## C50F4.6 – Cold-shock protein, Caenorhabditis elegans

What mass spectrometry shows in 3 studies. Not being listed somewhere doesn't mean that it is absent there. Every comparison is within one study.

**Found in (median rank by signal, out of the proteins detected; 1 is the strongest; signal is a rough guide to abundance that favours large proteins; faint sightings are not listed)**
• whole organism: #2800 of 4500 (1 study)

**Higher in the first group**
• ncl-1 RNAi vs control RNAi at adult day 2 [whole adult Caenorhabditis elegans worms fed E. coli HT115]: 1.5× (n=5)
• adult day 12 vs adult day 2, both control RNAi [whole adult Caenorhabditis elegans worms fed E. coli HT115]: 2.3× (n=5)

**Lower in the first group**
• UV-B (60 mJ/cm2, 6 h) vs mock treatment [whole L1 larvae of Caenorhabditis elegans lin-52(n771) mutants]: 1.5× (n=5)
• tif-1A RNAi vs control RNAi at adult day 12 [whole adult Caenorhabditis elegans worms fed E. coli HT115]: 2.1× (n=5)